MXAN_4373 – Serine/threonine protein kinase, Myxococcus xanthus

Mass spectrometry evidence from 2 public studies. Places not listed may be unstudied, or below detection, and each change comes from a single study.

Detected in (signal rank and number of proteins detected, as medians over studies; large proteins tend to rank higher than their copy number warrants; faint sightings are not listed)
cultured cells; rank 960 of 4500 (2 studies, 320 to 1600)

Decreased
exponentially growing suspension cultures of Myxococcus xanthus DK1622 in CTT medium; ddiA deletion vs wild type: 2-fold (n=4)
exponentially growing suspension cultures of Myxococcus xanthus DK1622 in CTT medium; ddiA deletion vs wild type, both treated with mitomycin C for 5 h: 2.2-fold (n=4)